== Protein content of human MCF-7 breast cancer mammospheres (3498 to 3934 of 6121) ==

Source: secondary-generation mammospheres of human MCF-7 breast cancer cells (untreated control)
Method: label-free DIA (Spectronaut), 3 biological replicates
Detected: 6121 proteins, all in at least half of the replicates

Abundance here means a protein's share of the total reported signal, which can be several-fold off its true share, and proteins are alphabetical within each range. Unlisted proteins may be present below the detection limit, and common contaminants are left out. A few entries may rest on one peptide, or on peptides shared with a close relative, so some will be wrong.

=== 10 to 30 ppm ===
gene name	protein name
AAAS	Aladin
ACR	Acrosin
ACTN2	Alpha-actinin-2
AKTIP	AKT-interacting protein
ALDH1L2	Mitochondrial 10-formyltetrahydrofolate dehydrogenase
ANAPC1	Anaphase-promoting complex subunit 1
ANKRD27	Ankyrin repeat domain-containing protein 27
ANKRD28	Serine/threonine-protein phosphatase 6 regulatory ankyrin repeat subunit A
ANKRD40	Ankyrin repeat domain-containing protein 40
AP1AR	AP-1 complex-associated regulatory protein
APEX2	DNA-(apurinic or apyrimidinic site) endonuclease 2
APOO	MICOS complex subunit MIC26
ARB2A	Cotranscriptional regulator ARB2A
ARFGEF1	Brefeldin A-inhibited guanine nucleotide-exchange protein 1
ARFGEF2	Brefeldin A-inhibited guanine nucleotide-exchange protein 2
ARHGAP12	Rho GTPase-activating protein 12
ARHGAP17	Rho GTPase-activating protein 17
ARHGAP5	Rho GTPase-activating protein 5
ARHGEF12	Rho guanine nucleotide exchange factor 12
ARHGEF7	Rho guanine nucleotide exchange factor 7
ARID1A	AT-rich interactive domain-containing protein 1A
ARID3A	AT-rich interactive domain-containing protein 3A
ARRDC1	Arrestin domain-containing protein 1
ATG13	Autophagy-related protein 13
ATPAF2	ATP synthase mitochondrial F1 complex assembly factor 2
ATXN7	Ataxin-7
B4GALT7	Beta-1,4-galactosyltransferase 7
BCAS3	BCAS3 microtubule associated cell migration factor
BLOC1S3	Biogenesis of lysosome-related organelles complex 1 subunit 3
BLOC1S4	Biogenesis of lysosome-related organelles complex 1 subunit 4
BLTP2	Bridge-like lipid transfer protein family member 2
BOD1L1	Biorientation of chromosomes in cell division protein 1-like 1
BRAP	BRCA1-associated protein
BRD7	Bromodomain-containing protein 7
BSPRY	B box and SPRY domain-containing protein
BTAF1	TATA-binding protein-associated factor 172
CA12	Carbonic anhydrase 12
CADM4	Cell adhesion molecule 4
CAMK2G	Calcium/calmodulin-dependent protein kinase type II subunit gamma
CAMKK2	Calcium/calmodulin-dependent protein kinase kinase 2
CAP2	Adenylyl cyclase-associated protein 2
CARS1	Cysteine--tRNA ligase, cytoplasmic
CCDC12	Coiled-coil domain-containing protein 12
CCDC127	Coiled-coil domain-containing protein 127
CCNY	Cyclin-Y
CD82	CD82 antigen
CDC27	Cell division cycle protein 27 homolog
CDC42SE1	CDC42 small effector protein 1
CDCA3	Cell division cycle-associated protein 3
CDK5RAP3	CDK5 regulatory subunit-associated protein 3
CDKAL1	Threonylcarbamoyladenosine tRNA methylthiotransferase
CDKN2AIP	CDKN2A-interacting protein
CELSR1	Cadherin EGF LAG seven-pass G-type receptor 1
CEP290	Centrosomal protein of 290 kDa
CEP97	Centrosomal protein of 97 kDa
CETN3	Centrin-3
CHKB	Choline/ethanolamine kinase
CHPF2	Chondroitin sulfate glucuronyltransferase
CIAO2A	Cytosolic iron-sulfur assembly component 2A
CISD3	CDGSH iron-sulfur domain-containing protein 3, mitochondrial
CLCN3	H(+)/Cl(-) exchange transporter 3
CLK3	Dual specificity protein kinase CLK3
CMTM6	CKLF-like MARVEL transmembrane domain-containing protein 6
CNEP1R1	Nuclear envelope phosphatase-regulatory subunit 1
CNOT4	CCR4-NOT transcription complex subunit 4
COL14A1	Collagen alpha-1(XIV) chain
COL9A3	Collagen alpha-3(IX) chain
COX18	Cytochrome c oxidase assembly protein COX18, mitochondrial
CPTP	Ceramide-1-phosphate transfer protein
CRACR2B	EF-hand calcium-binding domain-containing protein 4A
CRIP2	Cysteine-rich protein 2
CRLF3	Cytokine receptor-like factor 3
CRTAP	Cartilage-associated protein
CSNK1G1	Casein kinase I isoform gamma-1
CTDSPL2	CTD small phosphatase-like protein 2
CTTNBP2NL	CTTNBP2 N-terminal-like protein
CXXC1	CXXC-type zinc finger protein 1
CYP2A6	Cytochrome P450 2A6
DAP3	Small ribosomal subunit protein mS29
DAXX	Death domain-associated protein 6
DCAF8	DDB1- and CUL4-associated factor 8
DDHD1	Phospholipase DDHD1
DDX20	Probable ATP-dependent RNA helicase DDX20
DENND4C	DENN domain-containing protein 4C
DGAT1	Diacylglycerol O-acyltransferase 1
DHRS11	Dehydrogenase/reductase SDR family member 11
DHX32	Putative pre-mRNA-splicing factor ATP-dependent RNA helicase DHX32
DHX8	ATP-dependent RNA helicase DHX8
DIAPH2	Protein diaphanous homolog 2
DIAPH3	Protein diaphanous homolog 3
DLG5	Disks large homolog 5
DMAC1	Distal membrane-arm assembly complex protein 1
DMXL2	DmX-like protein 2
DNAJB12	DnaJ homolog subfamily B member 12
DNAJC15	DnaJ homolog subfamily C member 15
DOLK	Dolichol kinase
DOP1B	Protein DOP1B
DSCC1	Sister chromatid cohesion protein DCC1
ECD	Protein ecdysoneless homolog
EIF1	Eukaryotic translation initiation factor 1
ELMO3	Engulfment and cell motility protein 3
ELMOD2	ELMO domain-containing protein 2
ENGASE	Cytosolic endo-beta-N-acetylglucosaminidase
EPHB3	Ephrin type-B receptor 3
EPHX2	Bifunctional epoxide hydrolase 2
EPYC	Epiphycan
EXOC6B	Exocyst complex component 6B
FAM120C	Constitutive coactivator of PPAR-gamma-like protein 2
FAM210B	Protein FAM210B, mitochondrial
FAM234B	Protein FAM234B
FAM32A	Protein FAM32A
FBXL15	F-box/LRR-repeat protein 15
FBXL6	F-box/LRR-repeat protein 6
FBXW5	F-box/WD repeat-containing protein 5
FHL3	Four and a half LIM domains protein 3
FIP1L1	Pre-mRNA 3'-end-processing factor FIP1
FLAD1	FAD synthase
FLCN	Folliculin
FPGS	Folylpolyglutamate synthase, mitochondrial
FYCO1	FYVE and coiled-coil domain-containing protein 1
FZD6	Frizzled-6
GBA1	Lysosomal acid glucosylceramidase
GBE1	1,4-alpha-glucan-branching enzyme
GCA	Grancalcin
GDE1	Glycerophosphodiester phosphodiesterase 1
GEMIN6	Gem-associated protein 6
GEMIN8	Gem-associated protein 8
GGA1	ADP-ribosylation factor-binding protein GGA1
GLUD2	Glutamate dehydrogenase 2, mitochondrial
GMEB1	Glucocorticoid modulatory element-binding protein 1
GMEB2	Glucocorticoid modulatory element-binding protein 2
GNG13	Guanine nucleotide-binding protein G(I)/G(S)/G(O) subunit gamma-13
GNS	N-acetylglucosamine-6-sulfatase
GOLGA7	Golgin subfamily A member 7
GOLM2	Protein GOLM2
GPATCH4	G patch domain-containing protein 4
GPATCH8	G patch domain-containing protein 8
GPN3	GPN-loop GTPase 3
GRK6	G protein-coupled receptor kinase 6
GSK3B	Glycogen synthase kinase-3 beta
GSTT1	Glutathione S-transferase theta-1
GTF2H4	General transcription factor IIH subunit 4
GTF3A	Transcription factor IIIA
GTF3C3	General transcription factor 3C polypeptide 3
GTPBP1	GTP-binding protein 1
GTPBP10	GTP-binding protein 10
GXYLT1	Glucoside xylosyltransferase 1
H3C15	Histone H3.2
HAUS6	HAUS augmin-like complex subunit 6
HDAC3	Histone deacetylase 3
HDGFL2	Hepatoma-derived growth factor-related protein 2
HELZ2	3'-5' exoribonuclease HELZ2
HERPUD2	Homocysteine-responsive endoplasmic reticulum-resident ubiquitin-like domain member 2 protein
HK2	Hexokinase-2
HMG20A	High mobility group protein 20A
IFIH1	Interferon-induced helicase C domain-containing protein 1
ILRUN	Protein ILRUN
IMP3	U3 small nucleolar ribonucleoprotein protein IMP3
IMPA1	Inositol monophosphatase 1
INTS10	Integrator complex subunit 10
IRX5	Iroquois-class homeodomain protein IRX-5
ISY1	Pre-mRNA-splicing factor ISY1 homolog
ITPR2	Inositol 1,4,5-trisphosphate-gated calcium channel ITPR2
KBTBD7	Kelch repeat and BTB domain-containing protein 7
KCMF1	E3 ubiquitin-protein ligase KCMF1
KCTD18	BTB/POZ domain-containing protein KCTD18
KDELR1	ER lumen protein-retaining receptor 1
KIF16B	Kinesin-like protein KIF16B
KIF2A	Kinesin-like protein
KIF2C	Kinesin-like protein KIF2C
KIFAP3	Kinesin-associated protein 3
KRTCAP3	Keratinocyte-associated protein 3
LEPROT	Leptin receptor gene-related protein
LGALSL	Galectin-related protein
LIN54	Protein lin-54 homolog
LLGL1	Lethal(2) giant larvae protein homolog 1
LMBRD1	Lysosomal cobalamin transport escort protein LMBD1
LMBRD2	G-protein coupled receptor-associated protein LMBRD2
LMTK2	Serine/threonine-protein kinase LMTK2
LYPD3	Ly6/PLAUR domain-containing protein 3
LYRM2	LYR motif-containing protein 2
LZTFL1	Leucine zipper transcription factor-like protein 1
LZTS2	Leucine zipper putative tumor suppressor 2
MADD	MAP kinase-activating death domain protein
MAGI1	Membrane-associated guanylate kinase, WW and PDZ domain-containing protein 1
MAP2K3	Dual specificity mitogen-activated protein kinase kinase 3
MAP3K7	Mitogen-activated protein kinase kinase kinase 7
MAP4K5	Mitogen-activated protein kinase kinase kinase kinase 5
MBLAC2	Acyl-coenzyme A thioesterase MBLAC2
MBOAT2	Membrane-bound glycerophospholipid O-acyltransferase 2
MCUB	Calcium uniporter regulatory subunit MCUb, mitochondrial
MEA1	Male-enhanced antigen 1
MED11	Mediator of RNA polymerase II transcription subunit 11
MED20	Mediator of RNA polymerase II transcription subunit 20
MED21	Mediator of RNA polymerase II transcription subunit 21
MED4	Mediator of RNA polymerase II transcription subunit 4
MED7	Mediator of RNA polymerase II transcription subunit 7
MEF2D	Myocyte-specific enhancer factor 2D
METTL1	tRNA (guanine-N(7)-)-methyltransferase
METTL16	RNA N(6)-adenosine-methyltransferase METTL16
METTL2A	tRNA N(3)-cytidine methyltransferase METTL2A
MFSD1	Lysosomal dipeptide transporter MFSD1
MGME1	Mitochondrial genome maintenance exonuclease 1
MGP	Matrix Gla protein
MIS12	Protein MIS12 homolog
MMADHC	Cobalamin trafficking protein CblD
MOCS2	Molybdopterin synthase catalytic subunit
MORC3	MORC family CW-type zinc finger protein 3
MOSPD3	Motile sperm domain-containing protein 3
MRM3	rRNA methyltransferase 3, mitochondrial
MRPL23	Large ribosomal subunit protein uL23m
MRPL52	Large ribosomal subunit protein mL52
MRPS18A	Large ribosomal subunit protein mL66
MTARC2	Mitochondrial amidoxime reducing component 2
MTMR6	Phosphatidylinositol-3,5-bisphosphate 3-phosphatase MTMR6
MTMR9	Myotubularin-related protein 9
MUC1	Mucin-1
MYADM	Myeloid-associated differentiation marker
MYO5B	Unconventional myosin-Vb
MYORG	Myogenesis-regulating glycosidase
MZT1	Mitotic-spindle organizing protein 1
NAA40	N-alpha-acetyltransferase 40
NACA	Nascent polypeptide-associated complex subunit alpha, muscle-specific form
NBAS	NBAS subunit of NRZ tethering complex
NDC80	Kinetochore protein NDC80 homolog
NDUFA7	NADH dehydrogenase [ubiquinone] 1 alpha subcomplex subunit 7
NDUFAF5	Arginine-hydroxylase NDUFAF5, mitochondrial
NFKB1	Nuclear factor NF-kappa-B p105 subunit
NFKBIE	NF-kappa-B inhibitor epsilon
NIFK	MKI67 FHA domain-interacting nucleolar phosphoprotein
NINJ1	Ninjurin-1
NKRF	NF-kappa-B-repressing factor
NME6	Nucleoside diphosphate kinase 6
NOP56	Nucleolar protein 56
NOPCHAP1	NOP protein chaperone 1
NOTCH3	Neurogenic locus notch homolog protein 3
NSA2	Ribosome biogenesis protein NSA2 homolog
NSL1	Kinetochore-associated protein NSL1 homolog
NSMCE1	Non-structural maintenance of chromosomes element 1 homolog
NSUN6	tRNA (cytosine(72)-C(5))-methyltransferase NSUN6
NUDT3	Diphosphoinositol polyphosphate phosphohydrolase 1
NUP35	Nucleoporin NUP35
OPA3	Optic atrophy 3 protein
ORMDL1	ORM1-like protein 1
ORMDL3	ORM1-like protein 3
OS9	Protein OS-9
OSGEPL1	tRNA N6-adenosine threonylcarbamoyltransferase, mitochondrial
OTUD4	OTU domain-containing protein 4
OXLD1	Oxidoreductase-like domain-containing protein 1
OXSM	3-oxoacyl-[acyl-carrier-protein] synthase, mitochondrial
P2RX4	P2X purinoceptor 4
P3H1	Prolyl 3-hydroxylase 1
PABIR2	PABIR family member 2
PADI2	Protein-arginine deiminase type-2
PAQR4	Progestin and adipoQ receptor family member 4
PARG	Poly(ADP-ribose) glycohydrolase
PATL1	Protein PAT1 homolog 1
PBLD	Phenazine biosynthesis-like domain-containing protein
PBRM1	Protein polybromo-1
PDCD2L	Programmed cell death protein 2-like
PDE4D	3',5'-cyclic-AMP phosphodiesterase 4D
PDK2	[Pyruvate dehydrogenase (acetyl-transferring)] kinase isozyme 2, mitochondrial
PFKP	ATP-dependent 6-phosphofructokinase, platelet type
PGGT1B	Geranylgeranyl transferase type-1 subunit beta
PGS1	CDP-diacylglycerol--glycerol-3-phosphate 3-phosphatidyltransferase, mitochondrial
PHACTR2	Phosphatase and actin regulator 2
PHB2	Prohibitin-2
PIGQ	Phosphatidylinositol N-acetylglucosaminyltransferase subunit Q
PIK3R2	Phosphatidylinositol 3-kinase regulatory subunit beta
PIK3R4	Phosphoinositide 3-kinase regulatory subunit 4
PINX1	PIN2/TERF1-interacting telomerase inhibitor 1
PKP4	Plakophilin-4
PLAAT3	Phospholipase A and acyltransferase 3
PLEKHF1	Pleckstrin homology domain-containing family F member 1
PNMA1	Paraneoplastic antigen Ma1
POGK	Pogo transposable element with KRAB domain
POLR3A	DNA-directed RNA polymerase III subunit RPC1
POLR3F	DNA-directed RNA polymerase III subunit RPC6
PPM1L	Protein phosphatase 1L
PPP1R12A	Protein phosphatase 1 regulatory subunit 12A
PPP1R9A	Neurabin-1
PPP2R1B	Serine/threonine-protein phosphatase 2A 65 kDa regulatory subunit A beta isoform
PRNP	Major prion protein
PROSER2	Proline and serine-rich protein 2
PRR36	Proline-rich protein 36
PRRT3	Proline-rich transmembrane protein 3
PTGR3	Prostaglandin reductase 3
PTK7	Inactive tyrosine-protein kinase 7
PTP4A2	Protein tyrosine phosphatase type IVA 2
PTPMT1	Phosphatidylglycerophosphatase and protein-tyrosine phosphatase 1
PTPN12	Tyrosine-protein phosphatase non-receptor type 12
PUDP	Pseudouridine-5'-phosphatase
PWP1	Periodic tryptophan protein 1 homolog
PWP2	Periodic tryptophan protein 2 homolog
PXDN	Peroxidasin homolog
QSOX2	Sulfhydryl oxidase 2
RABGGTB	Geranylgeranyl transferase type-2 subunit beta
RAD51	DNA repair protein RAD51 homolog 1
RAD9A	Cell cycle checkpoint control protein RAD9A
RALBP1	RalA-binding protein 1
RANBP10	Ran-binding protein 10
RBM4	RNA-binding protein 4
RBM5	RNA-binding protein 5
REEP3	Receptor expression-enhancing protein 3
REPS2	RalBP1-associated Eps domain-containing protein 2
RIC8A	Chaperone Ric-8A
RICTOR	Rapamycin-insensitive companion of mTOR
RMC1	Regulator of MON1-CCZ1 complex
RMI2	RecQ-mediated genome instability protein 2
RMND5A	E3 ubiquitin-protein transferase RMND5A
RPL7L1	Ribosomal protein uL30-like
RPP14	Ribonuclease P protein subunit p14
RPS19BP1	Active regulator of SIRT1
RPTOR	Regulatory-associated protein of mTOR
RREB1	Ras-responsive element-binding protein 1
RRP7A	Ribosomal RNA-processing protein 7 homolog A
S1PR3	Sphingosine 1-phosphate receptor 3
SAAL1	Protein SAAL1
SAMD1	Sterile alpha motif domain-containing protein 1
SART3	Squamous cell carcinoma antigen recognized by T-cells 3
SCYL3	Protein-associating with the carboxyl-terminal domain of ezrin
SDCBP	Syntenin-1
SEC14L1	SEC14-like protein 1
SEMA4C	Semaphorin-4C
SEPTIN11	Septin-11
SEPTIN3	Neuronal-specific septin-3
SERPINB9	Serpin B9
SETD1A	Histone-lysine N-methyltransferase SETD1A
SGF29	SAGA-associated factor 29
SGSM3	Small G protein signaling modulator 3
SH3BP2	SH3 domain-binding protein 2
SH3BP4	SH3 domain-binding protein 4
SHANK2	SH3 and multiple ankyrin repeat domains protein 2
SLC19A1	Reduced folate transporter
SLC30A5	Proton-coupled zinc antiporter SLC30A5
SLC30A9	Proton-coupled zinc antiporter SLC30A9, mitochondrial
SLC31A1	High affinity copper uptake protein 1
SLC38A9	Sodium-coupled neutral amino acid transporter 9
SLC49A4	Solute carrier family 49 member 4
SLC4A2	Anion exchange protein 2
SLC4A7	Anion exchange protein
SLC7A6	Y+L amino acid transporter 2
SLC7A6OS	Probable RNA polymerase II nuclear localization protein SLC7A6OS
SLC9A1	Sodium/hydrogen exchanger 1
SMC5	Structural maintenance of chromosomes protein 5
SMIM12	Small integral membrane protein 12
SMPDL3A	Cyclic GMP-AMP phosphodiesterase SMPDL3A
SMYD5	Protein-lysine N-trimethyltransferase SMYD5
SNRNP27	U4/U6.U5 small nuclear ribonucleoprotein 27 kDa protein
SNX4	Sorting nexin-4
SPDL1	Protein Spindly
SPIN1	Spindlin-1
SRCAP	Helicase SRCAP
SRFBP1	Serum response factor-binding protein 1
STAT5B	Signal transducer and activator of transcription 5B
STX17	Syntaxin-17
SYK	Tyrosine-protein kinase SYK
TAF5	Transcription initiation factor TFIID subunit 5
TAF6L	TAF6-like RNA polymerase II p300/CBP-associated factor-associated factor 65 kDa subunit 6L
TANK	TRAF family member-associated NF-kappa-B activator
TCAF2	TRPM8 channel-associated factor 2
TECPR2	Tectonin beta-propeller repeat-containing protein 2
TELO2	Telomere length regulation protein TEL2 homolog
TFIP11	Tuftelin-interacting protein 11
THAP11	THAP domain-containing protein 11
THOC5	THO complex subunit 5
TIMP3	Metalloproteinase inhibitor 3
TMC6	Transmembrane channel-like protein 6
TMEM101	Transmembrane protein 101
TMEM102	Transmembrane protein 102
TMEM120B	Transmembrane protein 120B
TMEM131	Transmembrane protein 131
TMEM147	BOS complex subunit TMEM147
TMEM184C	Transmembrane protein 184C
TMEM263	Transmembrane protein 263
TMEM50A	Transmembrane protein 50A
TMEM94	Transmembrane protein 94
TOB1	Protein Tob1
TOR2A	Torsin-2A
TPP1	Tripeptidyl-peptidase 1
TPX2	Targeting protein for Xklp2
TRABD	TraB domain-containing protein
TRAF4	TNF receptor-associated factor 4
TRAF6	TNF receptor-associated factor 6
TRAPPC11	Trafficking protein particle complex subunit 11
TRIM27	Zinc finger protein RFP
TRIM32	E3 ubiquitin-protein ligase TRIM32
TRIM4	E3 ubiquitin-protein ligase TRIM4
TRIP12	E3 ubiquitin-protein ligase
TRMT2A	tRNA (uracil-5-)-methyltransferase homolog A
TSPAN15	Tetraspanin-15
TTC27	Tetratricopeptide repeat protein 27
TTI2	TELO2-interacting protein 2
TUBGCP3	Gamma-tubulin complex component 3
TUSC2	Tumor suppressor candidate 2
TXNDC16	Thioredoxin domain-containing protein 16
TYSND1	Peroxisomal leader peptide-processing protease
TYW1	S-adenosyl-L-methionine-dependent tRNA 4-demethylwyosine synthase TYW1
TYW5	tRNA wybutosine-synthesizing protein 5
UBA5	Ubiquitin-like modifier-activating enzyme 5
UBL3	Ubiquitin-like protein 3
UBR1	E3 ubiquitin-protein ligase UBR1
UBR3	E3 ubiquitin-protein ligase UBR3
UCK1	Uridine-cytidine kinase 1
UNC93B1	Protein unc-93 homolog B1
UQCC4	Ubiquinol-cytochrome c reductase complex assembly factor 4
URB1	Nucleolar pre-ribosomal-associated protein 1
USP16	Ubiquitin carboxyl-terminal hydrolase 16
USP30	Ubiquitin carboxyl-terminal hydrolase 30
USP34	Ubiquitin carboxyl-terminal hydrolase 34
UTP3	Something about silencing protein 10
VDAC2	Non-selective voltage-gated ion channel VDAC2
VHL	von Hippel-Lindau disease tumor suppressor
VIRMA	Protein virilizer homolog
VPS28	Vacuolar protein sorting-associated protein 28 homolog
WARS2	Tryptophan--tRNA ligase, mitochondrial
WBP2	WW domain-binding protein 2
WBP4	WW domain-binding protein 4
WDR43	WD repeat-containing protein 43
WDR75	WD repeat-containing protein 75
WWC3	Protein WWC3
XIAP	E3 ubiquitin-protein ligase XIAP
YJU2	Splicing factor YJU2
YRDC	Threonylcarbamoyl-AMP synthase
YTHDF2	YTH domain-containing family protein 2
ZDHHC24	Probable palmitoyltransferase ZDHHC24
ZDHHC4	Palmitoyltransferase ZDHHC4
ZFAND6	AN1-type zinc finger protein 6
ZFP91	E3 ubiquitin-protein ligase ZFP91
ZFYVE27	Protrudin
ZNF207	BUB3-interacting and GLEBS motif-containing protein ZNF207
ZNF346	Zinc finger protein 346
ZNF593	Zinc finger protein 593
ZNF787	Zinc finger protein 787
ZNHIT2	Zinc finger HIT domain-containing protein 2
ZNRF1	E3 ubiquitin-protein ligase ZNRF1
ZWILCH	Protein zwilch homolog